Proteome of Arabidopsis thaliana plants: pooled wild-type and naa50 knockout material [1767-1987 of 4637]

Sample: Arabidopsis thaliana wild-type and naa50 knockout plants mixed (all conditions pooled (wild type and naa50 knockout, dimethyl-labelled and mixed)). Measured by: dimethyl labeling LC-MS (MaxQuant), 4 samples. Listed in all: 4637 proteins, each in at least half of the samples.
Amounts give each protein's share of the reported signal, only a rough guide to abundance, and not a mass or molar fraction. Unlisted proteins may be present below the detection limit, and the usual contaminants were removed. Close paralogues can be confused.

| Rank | Gene name | Accession | Description | Abundance (ppm) | Detected in |
| --- | --- | --- | --- | --- | --- |
| 1767 | SAG12 | Q9FJ47 | Senescence-specific cysteine protease SAG12 | 51 | 4/4 |
| 1768 | LPA1 | Q9SRY4 | Protein LOW PSII ACCUMULATION 1, chloroplastic | 51 | 4/4 |
| 1769 | CATHB3 | Q94K85 | Cathepsin B-like protease 3 | 51 | 4/4 |
| 1770 | At1g66820 | AT1G66820 | Glycine-rich protein | 51 | 4/4 |
| 1771 | PURA1 | Q9SKZ1 | Transcription factor Pur-alpha 1 | 50 | 4/4 |
| 1772 | At5g64380 | AT5G64380 | fructose-bisphosphatase | 50 | 4/4 |
| 1773 | At1g31730 | Q8L7A9 | AP-4 complex subunit epsilon | 50 | 4/4 |
| 1774 | At2g30695 | AT2G30695 | peptidylprolyl isomerase | 50 | 4/4 |
| 1775 | ANN2 | Q9XEE2 | Annexin D2 | 50 | 4/4 |
| 1776 | GLDH | Q9SU56 | L-galactono-1,4-lactone dehydrogenase, mitochondrial | 50 | 4/4 |
| 1777 | NTF2A | Q9FZK4 | Nuclear transport factor 2A | 50 | 4/4 |
| 1778 | LTPG13 | O64864 | Non-specific lipid transfer protein GPI-anchored 13 | 50 | 4/4 |
| 1779 | STN7 | Q9S713 | Serine/threonine-protein kinase STN7, chloroplastic | 50 | 4/4 |
| 1780 | SYP132 | Q8VZU2 | Syntaxin-132 | 50 | 4/4 |
| 1781 | SEC13A | Q9SRI1 | Protein transport protein SEC13 homolog A | 50 | 4/4 |
| 1782 | At1g14210 | AT1G14210 | Uncharacterized protein | 50 | 4/4 |
| 1783 | At4g27230 | O81826 | Probable histone H2A.3 | 50 | 4/4 |
| 1784 | GRXS12 | Q8LBS4 | Monothiol glutaredoxin-S12, chloroplastic | 50 | 4/4 |
| 1785 | PSA3 | Q9M3C6 | Photosystem I assembly factor PSA3, chloroplastic | 50 | 4/4 |
| 1786 | At2g45070 | P38389 | Protein transport protein Sec61 subunit beta | 50 | 4/4 |
| 1787 | RABF1 | Q9CB01 | Ras-related protein RABF1 | 50 | 4/4 |
| 1788 | CAPH | Q564K3 | Condensin complex subunit 2 | 50 | 3/4 |
| 1789 | DVR | Q1H537 | Divinyl chlorophyllide a 8-vinyl-reductase, chloroplastic | 50 | 4/4 |
| 1790 | PRP39-1 | Q93ZR3 | Pre-mRNA-processing factor 39-1 | 50 | 4/4 |
| 1791 | HOZ | Q8LDU1 | Non-canonical heme oxygenase HOZ, chloroplastic | 50 | 4/4 |
| 1792 | XK2 | Q949W8 | Xylulose kinase 2 | 49 | 4/4 |
| 1793 | ALPHAC-AD/ALPHA-ADR | Q8LPK4 | AP-2 complex subunit alpha-2 | 49 | 4/4 |
| 1794 | GNAT8 | Q9ZV06 | GCN5-related N-acetyltransferase 8 | 49 | 4/4 |
| 1795 | PNSB4 | Q8RXS1 | Photosynthetic NDH subunit of subcomplex B 4, chloroplastic | 49 | 4/4 |
| 1796 | At5g35680 | AT5G35680 | Eukaryotic translation initiation factor 4C | 49 | 4/4 |
| 1797 | GAMMACAL2 | Q9SMN1 | Gamma carbonic anhydrase-like 2, mitochondrial | 49 | 4/4 |
| 1798 | SCPL46 | Q8VY01 | Serine carboxypeptidase-like 46 | 49 | 4/4 |
| 1799 | TOC33 | O23680 | Translocase of chloroplast 33, chloroplastic | 49 | 4/4 |
| 1800 | At2g18690 | AT2G18690 | Transmembrane protein | 49 | 4/4 |
| 1801 | ABC1K8 | Q93Y08 | Protein ACTIVITY OF BC1 COMPLEX KINASE 8, chloroplastic | 49 | 4/4 |
| 1802 | CYP83B1 | O65782 | Cytochrome P450 83B1 | 49 | 4/4 |
| 1803 | ndhI | P56755 | NAD(P)H-quinone oxidoreductase subunit I, chloroplastic | 48 | 4/4 |
| 1804 | TOM2AH2 | Q93XY5 | Tetraspanin-18 | 48 | 4/4 |
| 1805 | PAE1 | O81149 | Proteasome subunit alpha type-5-A | 48 | 4/4 |
| 1806 | ADK2 | Q9LZG0 | Adenosine kinase 2 | 48 | 4/4 |
| 1807 | AED1 | Q9LEW3 | Aspartyl protease AED1 | 48 | 4/4 |
| 1808 | RPL24B | P38666 | Large ribosomal subunit protein eL24y | 48 | 3/4 |
| 1809 | GASA4 | P46690 | Gibberellin-regulated protein 4 | 48 | 4/4 |
| 1810 | ECT2 | Q9LJE5 | YTH domain-containing protein ECT2 | 48 | 4/4 |
| 1811 | At1g07750 | AT1G07750 | AT1G07750 protein | 48 | 4/4 |
| 1812 | At4g39680 | AT4G39680 | SAP domain-containing protein | 48 | 4/4 |
| 1813 | SDH5 | Q9SX77 | Succinate dehydrogenase subunit 5, mitochondrial | 48 | 4/4 |
| 1814 | SNX1 | Q9FG38 | Sorting nexin 1 | 48 | 4/4 |
| 1815 | AT1G48860.1 | AT1G48860.1 |  | 48 | 4/4 |
| 1816 | CAD1 | Q9CAI3 | Probable cinnamyl alcohol dehydrogenase 1 | 48 | 4/4 |
| 1817 | SCPL42 | Q9FH05 | Serine carboxypeptidase-like 42 | 48 | 4/4 |
| 1818 | OVA9 | Q8W4F3 | Glutamine--tRNA ligase, cytoplasmic | 48 | 4/4 |
| 1819 | At5g04710 | AT5G04710 | aspartyl aminopeptidase | 48 | 4/4 |
| 1820 | At1g02150 | Q8LPS6 | Pentatricopeptide repeat-containing protein At1g02150 | 48 | 4/4 |
| 1821 | RPL5B | P49227 | Large ribosomal subunit protein uL18y | 47 | 4/4 |
| 1822 | SUR1 | Q9SIV0 | S-alkyl-thiohydroximate lyase SUR1 | 47 | 4/4 |
| 1823 | PYRD | P32746 | Dihydroorotate dehydrogenase (quinone), mitochondrial | 47 | 4/4 |
| 1824 | ATS1 | Q43307 | Glycerol-3-phosphate acyltransferase, chloroplastic | 47 | 4/4 |
| 1825 | AMI1 | Q9FR37 | Amidase 1 | 47 | 4/4 |
| 1826 | ACLA-1/ACLA-2 | Q9SGY2 | ATP-citrate synthase alpha chain protein 1 | 47 | 4/4 |
| 1827 | BTR1 | Q9LZ82 | Protein BTR1 | 47 | 4/4 |
| 1828 | At2g33590 | AT2G33590 | CCR(Cinnamoyl coA:NADP oxidoreductase)-like 1 | 47 | 4/4 |
| 1829 | OXP1 | Q9FIZ7 | 5-oxoprolinase 1 | 47 | 4/4 |
| 1830 | At1g18060 | AT1G18060 | Uncharacterized protein | 47 | 4/4 |
| 1831 | CJD1 | Q93WG3 | Protein CHLOROPLAST J-LIKE DOMAIN 1, chloroplastic | 47 | 4/4 |
| 1832 | TIF3K1 | Q9SZA3 | Eukaryotic translation initiation factor 3 subunit K | 47 | 4/4 |
| 1833 | At2g26230 | O04420 | Uricase | 47 | 4/4 |
| 1834 | SBT1.5 | Q9LUM3 | Subtilisin-like protease SBT1.5 | 47 | 4/4 |
| 1835 | PMDH1 | O82399 | Malate dehydrogenase 1, peroxisomal | 47 | 4/4 |
| 1836 | RD21B | Q9FMH8 | Probable cysteine protease RD21B | 47 | 4/4 |
| 1837 | At3g15290 | AT3G15290 | (thale cress) hypothetical protein | 47 | 4/4 |
| 1838 | UGT78D2 | Q9LFJ8 | Flavonol 3-O-glucosyltransferase | 47 | 4/4 |
| 1839 | At5g24690 | AT5G24690 | Uncharacterized protein At5g24690 | 47 | 4/4 |
| 1840 | At2g45060 | AT2G45060 | RGS1 and HXK1 Interacting Protein 1 | 47 | 4/4 |
| 1841 | MCCB | Q9LDD8 | Methylcrotonoyl-CoA carboxylase beta chain, mitochondrial | 46 | 4/4 |
| 1842 | RPP1A | Q8LCW9 | Large ribosomal subunit protein P1w | 46 | 4/4 |
| 1843 | ASNAP2 | Q9SPE6 | Alpha-soluble NSF attachment protein 2 | 46 | 4/4 |
| 1844 | MLP328 | Q9ZVF3 | MLP-like protein 328 | 46 | 4/4 |
| 1845 | At1g27090 | AT1G27090 | (thale cress) hypothetical protein | 46 | 4/4 |
| 1846 | UGT89C1 | Q9LNE6 | Flavonol 7-O-rhamnosyltransferase | 46 | 4/4 |
| 1847 | AT3G18035.1 | AT3G18035.1 |  | 46 | 4/4 |
| 1848 | AT2S1 | P15457 | 2S seed storage protein 1 | 46 | 4/4 |
| 1849 | At1g15270 | AT1G15270 | Uncharacterized protein At1g15270 | 46 | 4/4 |
| 1850 | SAMC1 | Q94AG6 | S-adenosylmethionine carrier 1, chloroplastic/mitochondrial | 46 | 4/4 |
| 1851 | UBP14 | Q8L6Y1 | Ubiquitin carboxyl-terminal hydrolase 14 | 46 | 4/4 |
| 1852 | CBR2 | P83291 | NADH-cytochrome b5 reductase-like protein | 46 | 4/4 |
| 1853 | At5g42765 | AT5G42765 | Uncharacterized protein | 46 | 4/4 |
| 1854 | MTK | Q9C6D2 | Methylthioribose kinase | 46 | 4/4 |
| 1855 | At4g39970 | Q680K2 | Haloacid dehalogenase-like hydrolase domain-containing protein At4g39970 | 45 | 4/4 |
| 1856 | FTSH11 | Q9FGM0 | ATP-dependent zinc metalloprotease FTSH 11, chloroplastic/mitochondrial | 45 | 4/4 |
| 1857 | At2g36145 | AT2G36145 | Expressed protein | 45 | 4/4 |
| 1858 | RBP45B | Q9SAB3 | Polyadenylate-binding protein RBP45B | 45 | 4/4 |
| 1859 | PU1 | Q8GTR4 | Pullulanase 1, chloroplastic | 45 | 4/4 |
| 1860 | At3g09580 | AT3G09580 | (thale cress) hypothetical protein | 45 | 4/4 |
| 1861 | At3g51000 | AT3G51000 | soluble epoxide hydrolase | 45 | 4/4 |
| 1862 | GYRBC | Q9SS38 | DNA gyrase subunit B, chloroplastic | 45 | 4/4 |
| 1863 | FTSZ2-1 | O82533 | Cell division protein FtsZ homolog 2-1, chloroplastic | 45 | 4/4 |
| 1864 | At4g13550 | AT4G13550 | Uncharacterized protein At4g13550 | 45 | 4/4 |
| 1865 | At4g26870 | Q8H104 | Aspartate--tRNA ligase 1, cytoplasmic | 45 | 4/4 |
| 1866 | MIK2 | Q8VZG8 | MDIS1-interacting receptor like kinase 2 | 45 | 4/4 |
| 1867 | SDRA | Q9S9W2 | Short-chain dehydrogenase/reductase SDRA | 45 | 4/4 |
| 1868 | RABB1B | Q38922 | Ras-related protein RABB1b | 45 | 4/4 |
| 1869 | ISS1 | Q9C969 | Aromatic aminotransferase ISS1 | 44 | 4/4 |
| 1870 | At1g26550 | AT1G26550 | Peptidyl-prolyl cis-trans isomerase | 44 | 4/4 |
| 1871 | SMT2 | Q39227 | 24-methylenesterol C-methyltransferase 2 | 44 | 4/4 |
| 1872 | TIC20-II | O82251 | Protein TIC 20-II, chloroplastic | 44 | 4/4 |
| 1873 | HSP70-17 | F4JMJ1 | Heat shock 70 kDa protein 17 | 44 | 4/4 |
| 1874 | FTRA2 | Q8LBP6 | Ferredoxin-thioredoxin reductase subunit A2, chloroplastic | 44 | 4/4 |
| 1875 | At4g38690 | AT4G38690 | (thale cress) hypothetical protein | 44 | 4/4 |
| 1876 | UBP12 | Q9FPT1 | Ubiquitin C-terminal hydrolase 12 | 44 | 4/4 |
| 1877 | CYP28 | O65220 | Peptidyl-prolyl cis-trans isomerase CYP28, chloroplastic | 44 | 4/4 |
| 1878 | PFP-BETA1 | Q8W4M5 | Pyrophosphate--fructose 6-phosphate 1-phosphotransferase subunit beta 1 | 44 | 4/4 |
| 1879 | TEB | O22940 | Protein TEEBE | 44 | 4/4 |
| 1880 | PNSL3 | Q9SGH4 | Photosynthetic NDH subunit of lumenal location 3, chloroplastic | 44 | 4/4 |
| 1881 | At3g23450 | AT3G23450 | Uncharacterized protein At3g23450 | 44 | 4/4 |
| 1882 | STR2 | Q24JL3 | Thiosulfate/3-mercaptopyruvate sulfurtransferase 2 | 44 | 4/4 |
| 1883 | At1g60420 | O80763 | Probable nucleoredoxin 1 | 44 | 4/4 |
| 1884 | ADF3 | Q9ZSK4 | Actin-depolymerizing factor 3 | 44 | 4/4 |
| 1885 | FAH | Q8RW90 | Fumarylacetoacetase | 44 | 4/4 |
| 1886 | SHM2 | Q94C74 | Serine hydroxymethyltransferase 2, mitochondrial | 44 | 4/4 |
| 1887 | BG3 | F4J270 | Probable glucan endo-1,3-beta-glucosidase BG3 | 44 | 4/4 |
| 1888 | At2g03510 | AT2G03510 | Expressed protein | 44 | 4/4 |
| 1889 | ISPF | Q9CAK8 | 2-C-methyl-D-erythritol 2,4-cyclodiphosphate synthase, chloroplastic | 44 | 4/4 |
| 1890 | VHA-B2 | Q9SZN1 | V-type proton ATPase subunit B2 | 44 | 4/4 |
| 1891 | ABCB4 | O80725 | ABC transporter B family member 4 | 44 | 4/4 |
| 1892 | ABCI8 | Q9ZS97 | Iron-sulfur cluster assembly SufBD family protein ABCI8, chloroplastic | 44 | 4/4 |
| 1893 | HCF101 | Q6STH5 | Fe-S cluster assembly factor HCF101, chloroplastic | 44 | 4/4 |
| 1894 | PUR2 | P52420 | Phosphoribosylamine--glycine ligase, chloroplastic | 44 | 4/4 |
| 1895 | PVA11 | Q8VZ95 | Vesicle-associated protein 1-1 | 44 | 4/4 |
| 1896 | ENODL14 | Q9SK27 | Early nodulin-like protein 14 | 43 | 4/4 |
| 1897 | CKA4 | O64816 | Casein kinase II subunit alpha-4, chloroplastic | 43 | 4/4 |
| 1898 | At2g31390 | Q9SID0 | Probable fructokinase-1 | 43 | 4/4 |
| 1899 | At5g19140 | AT5G19140 | (thale cress) hypothetical protein | 43 | 4/4 |
| 1900 | At3g23300 | Q8H118 | Probable methyltransferase PMT1 | 43 | 4/4 |
| 1901 | At1g50380 | AT1G50380 | Prolyl endopeptidase | 43 | 4/4 |
| 1902 | OEP64 | Q9LVH5 | Outer envelope protein 64, chloroplastic | 43 | 4/4 |
| 1903 | At3g59020 | F4J738 | Importin beta-like SAD2 homolog | 43 | 4/4 |
| 1904 | PUR7 | P38025 | Phosphoribosylaminoimidazole-succinocarboxamide synthase, chloroplastic | 43 | 4/4 |
| 1905 | CYSD2 | Q9SXS7 | Bifunctional L-3-cyanoalanine synthase/cysteine synthase D2 | 43 | 4/4 |
| 1906 | At4g29680 | AT4G29680 | Alkaline-phosphatase-like family protein | 43 | 4/4 |
| 1907 | CPK4 | Q38869 | Calcium-dependent protein kinase 4 | 43 | 4/4 |
| 1908 | SS1 | Q9FNF2 | Starch synthase 1, chloroplastic/amyloplastic | 43 | 4/4 |
| 1909 | At2g32520 | AT2G32520 | Alpha/beta-Hydrolases superfamily protein | 43 | 4/4 |
| 1910 | PPA2 | P21216 | Soluble inorganic pyrophosphatase 2 | 43 | 4/4 |
| 1911 | GULLO2 | Q6NQ66 | L-gulonolactone oxidase 2 | 43 | 4/4 |
| 1912 | UP3 | Q9SIP1 | Stress-response A/B barrel domain-containing protein UP3 | 43 | 4/4 |
| 1913 | PRXIIB | Q9XEX2 | Peroxiredoxin-2B | 43 | 4/4 |
| 1914 | PLAT2 | Q9SIE7 | PLAT domain-containing protein 2 | 43 | 4/4 |
| 1915 | At2g20760 | Q9SKU1 | Clathrin light chain 1 | 43 | 4/4 |
| 1916 | PER50 | Q43731 | Peroxidase 50 | 43 | 4/4 |
| 1917 | ASD1 | Q9SG80 | Alpha-L-arabinofuranosidase 1 | 43 | 4/4 |
| 1918 | AHA3 | P20431 | ATPase 3, plasma membrane-type | 43 | 4/4 |
| 1919 | AT5G47860.1 | AT5G47860.1 |  | 43 | 4/4 |
| 1920 | RPN9A | Q8RWF0 | 26S proteasome non-ATPase regulatory subunit 13 homolog A | 43 | 4/4 |
| 1921 | TL17 | P81760 | Thylakoid lumenal 17.4 kDa protein, chloroplastic | 43 | 4/4 |
| 1922 | CYN | O22683 | Cyanate hydratase | 43 | 4/4 |
| 1923 | At3g03920 | Q8VZT0 | Putative H/ACA ribonucleoprotein complex subunit 1-like protein 1 | 43 | 4/4 |
| 1924 | BIG3 | Q9LPC5 | Brefeldin A-inhibited guanine nucleotide-exchange protein 3 | 42 | 4/4 |
| 1925 | COX6B-1 | Q9S7L9 | Cytochrome c oxidase subunit 6b-1 | 42 | 4/4 |
| 1926 | At3g12260 | Q9LHI0 | NADH dehydrogenase [ubiquinone] 1 alpha subcomplex subunit 6 | 42 | 4/4 |
| 1927 | NSP5 | Q93XW5 | Thiohydroximate-O-sulfate sulfur/sulfate-lyase (nitrile-forming) NSP5 | 42 | 4/4 |
| 1928 | RPL30B | Q8VZ19 | Large ribosomal subunit protein eL30y | 42 | 4/4 |
| 1929 | PVA12 | Q9SHC8 | Vesicle-associated protein 1-2 | 42 | 4/4 |
| 1930 | CBSX2 | Q9C5D0 | CBS domain-containing protein CBSX2, chloroplastic | 42 | 4/4 |
| 1931 | FTSZ1 | Q42545 | Cell division protein FtsZ homolog 1, chloroplastic | 42 | 4/4 |
| 1932 | STL2P | Q39221 | SEC12-like protein 2 | 42 | 4/4 |
| 1933 | MPK4 | Q39024 | Mitogen-activated protein kinase 4 | 42 | 4/4 |
| 1934 | At5g41170 | Q9FLL3 | Pentatricopeptide repeat-containing protein At5g41170, mitochondrial | 42 | 4/4 |
| 1935 | MLP43 | Q9SSK5 | MLP-like protein 43 | 42 | 4/4 |
| 1936 | At1g10510 | AT1G10510 | embryo defective 2004 | 42 | 4/4 |
| 1937 | AP1M2 | O22715 | AP-1 complex subunit mu-2 | 42 | 4/4 |
| 1938 | At1g08110 | Q8H0V3 | Lactoylglutathione lyase | 42 | 4/4 |
| 1939 | MVP1 | Q7XA74 | Inactive GDSL esterase/lipase-like protein 25 | 42 | 4/4 |
| 1940 | KEA3 | Q9M0Z3 | K(+) efflux antiporter 3, chloroplastic | 42 | 4/4 |
| 1941 | CRWN1 | F4HRT5 | Protein CROWDED NUCLEI 1 | 42 | 4/4 |
| 1942 | JAL11 | Q5XF82 | Jacalin-related lectin 11 | 42 | 4/4 |
| 1943 | RPL35B | O80626 | Large ribosomal subunit protein uL29y | 42 | 4/4 |
| 1944 | At5g20060 | AT5G20060 | Alpha/beta-Hydrolases superfamily protein | 42 | 4/4 |
| 1945 | RABA4A | Q9FJN8 | Ras-related protein RABA4a | 42 | 4/4 |
| 1946 | SLY1 | Q9SL48 | SEC1 family transport protein SLY1 | 41 | 4/4 |
| 1947 | At2g05830 | Q9ZUG4 | Methylthioribose-1-phosphate isomerase | 41 | 4/4 |
| 1948 | FTSH3/FTSH10 | Q84WU8 | ATP-dependent zinc metalloprotease FTSH 3, mitochondrial | 41 | 4/4 |
| 1949 | CDKA-1 | P24100 | Cyclin-dependent kinase A-1 | 41 | 4/4 |
| 1950 | VPS26A | Q9FJD0 | Vacuolar protein sorting-associated protein 26A | 41 | 3/4 |
| 1951 | CLPC2 | Q9SXJ7 | Chaperone protein ClpC2, chloroplastic | 41 | 4/4 |
| 1952 | CINV1 | Q9LQF2 | Alkaline/neutral invertase CINV1 | 41 | 4/4 |
| 1953 | APG3 | Q8RX79 | Peptide chain release factor APG3, chloroplastic | 41 | 4/4 |
| 1954 | At2g14610 | P33154 | Pathogenesis-related protein 1 | 41 | 4/4 |
| 1955 | OSM34 | P50700 | Osmotin-like protein OSM34 | 41 | 4/4 |
| 1956 | SOT16 | Q9C9D0 | Cytosolic sulfotransferase 16 | 41 | 4/4 |
| 1957 | IPS1 | P42801 | Inositol-3-phosphate synthase isozyme 1 | 41 | 4/4 |
| 1958 | HEL | P43082 | Hevein-like preproprotein | 41 | 4/4 |
| 1959 | PTEN2A | Q9LT75 | Phosphatidylinositol 3,4,5-trisphosphate 3-phosphatase and protein-tyrosine-phosphatase PTEN2A | 41 | 4/4 |
| 1960 | At1g64850 | AT1G64850 | At1g64850/F13O11_15 | 41 | 4/4 |
| 1961 | MP3 | Q9SK39 | Probable steroid-binding protein 3 | 41 | 4/4 |
| 1962 | MPC4 | O49636 | Mitochondrial pyruvate carrier 4 | 41 | 4/4 |
| 1963 | SEC5A | Q8S3U9 | Exocyst complex component SEC5A | 41 | 4/4 |
| 1964 | At4g30330 | AT4G30330 | Small nuclear ribonucleoprotein E | 41 | 4/4 |
| 1965 | RFNR2 | Q9S9P8 | Ferredoxin--NADP reductase, root isozyme 2, chloroplastic | 41 | 4/4 |
| 1966 | At2g39080 | AT2G39080 | EMBRYO DEFECTIVE 2799 | 40 | 4/4 |
| 1967 | At2g38770 | AT2G38770 | EMBRYO DEFECTIVE 2765 | 40 | 4/4 |
| 1968 | rpoB | P50546 | DNA-directed RNA polymerase subunit beta | 40 | 4/4 |
| 1969 | CYOP | Q949P2 | Probable cytosolic oligopeptidase A | 40 | 4/4 |
| 1970 | AT5G63620.1 | AT5G63620.1 |  | 40 | 4/4 |
| 1971 | BRO1 | F4HXZ1 | Vacuolar-sorting protein BRO1 | 40 | 4/4 |
| 1972 | CALS9 | Q9SFU6 | Callose synthase 9 | 40 | 4/4 |
| 1973 | At1g36730 | Q9C8F1 | Probable eukaryotic translation initiation factor 5-1 | 40 | 4/4 |
| 1974 | IQD32 | Q9FXI5 | Protein IQ-DOMAIN 32 | 40 | 4/4 |
| 1975 | STT3A | Q93ZY3 | Dolichyl-diphosphooligosaccharide--protein glycosyltransferase subunit STT3A | 40 | 4/4 |
| 1976 | CAS1 | P38605 | Cycloartenol synthase | 40 | 4/4 |
| 1977 | GLY3 | Q9C8L4 | Persulfide dioxygenase ETHE1 homolog, mitochondrial | 40 | 4/4 |
| 1978 | CCOAOMT1 | O49499 | Caffeoyl-CoA O-methyltransferase 1 | 40 | 4/4 |
| 1979 | IGMT4/IGMT2/IGMT3/… | Q9LPU8 | Indole glucosinolate O-methyltransferase 4 | 40 | 4/4 |
| 1980 | At2g32450 | Q8S8L9 | Uncharacterized TPR repeat-containing protein At2g32450 | 40 | 4/4 |
| 1981 | SKP1A/SKP1B | Q39255 | SKP1-like protein 1A | 40 | 4/4 |
| 1982 | PIP2-3 | P30302 | Aquaporin PIP2-3 | 40 | 4/4 |
| 1983 | LEA14 | O03983 | Probable desiccation-related protein LEA14 | 40 | 4/4 |
| 1984 | KDSB | Q9C920 | 3-deoxy-manno-octulosonate cytidylyltransferase, mitochondrial | 40 | 4/4 |
| 1985 | SBT1.6 | O49607 | Subtilisin-like protease SBT1.6 | 40 | 4/4 |
| 1986 | At4g01700 | AT4G01700 | Glycoside hydrolase family 19 catalytic domain-containing protein | 40 | 4/4 |
| 1987 | PUX10 | Q9M0N1 | Plant UBX domain-containing protein 10 | 40 | 4/4 |